# Intracellular metabolites in human BT-474 breast cancer cells after 10 mM dimethylmalonate versus vehicle

BT-474 human breast cancer cells were treated with 10 mM dimethylmalonate or vehicle for 24 hours before methanol extraction. Once inside the cell, dimethylmalonate releases malonate, which inhibits succinate dehydrogenase and can be converted to malonyl-CoA, the substrate of fatty acid synthase.

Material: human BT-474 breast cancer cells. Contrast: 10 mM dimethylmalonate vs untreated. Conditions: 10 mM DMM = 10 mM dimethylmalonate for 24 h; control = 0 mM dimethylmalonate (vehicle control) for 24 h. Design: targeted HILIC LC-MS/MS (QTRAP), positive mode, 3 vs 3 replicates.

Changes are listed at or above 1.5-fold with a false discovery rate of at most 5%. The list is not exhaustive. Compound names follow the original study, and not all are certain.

Of 32 compounds compared, 4 were higher and 2 lower in “10 mM DMM” than in “control”.

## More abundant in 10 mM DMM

| metabolite | fold change | same direction in | q |
| --- | --- | --- | --- |
| Choline | 3.3x | 3/3 | 0.03 |
| Lysine | 2.1x | 3/3 | 0.04 |
| Valine | 1.9x | 3/3 | 0.04 |
| Malonyl-CoA | 1.5x | 3/3 | 0.02 |

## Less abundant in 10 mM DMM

| compound | fold change | same direction in | q |
| --- | --- | --- | --- |
| Urea | 2.4x | 3/3 | 0.04 |
| Biotin | 1.7x | 3/3 | 0.04 |

The rise in malonyl-CoA fits activation of the malonate released from the ester. Choline, lysine and valine also increase, while urea and biotin decrease.